MAOA – Amine oxidase, Canis lupus

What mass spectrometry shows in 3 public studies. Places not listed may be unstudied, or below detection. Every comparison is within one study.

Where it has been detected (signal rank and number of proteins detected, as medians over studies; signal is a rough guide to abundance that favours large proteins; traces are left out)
- mammary tumor: #700 of 2000 (1 study)
- endothelial colony-forming cells: #4600 of 7200 (1 study)

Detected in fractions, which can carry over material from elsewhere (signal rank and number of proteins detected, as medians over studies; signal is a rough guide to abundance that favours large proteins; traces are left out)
- proximal colon, mucus: #130 of 3200 (1 study)
- distal colon, mucus: #140 of 3600 (1 study)
- jejunum, mucus: #140 of 3500 (1 study)
- duodenum, mucus: #150 of 3300 (1 study)
- ileum, mucus: #180 of 3100 (1 study)
- cecum, mucus: #190 of 2700 (1 study)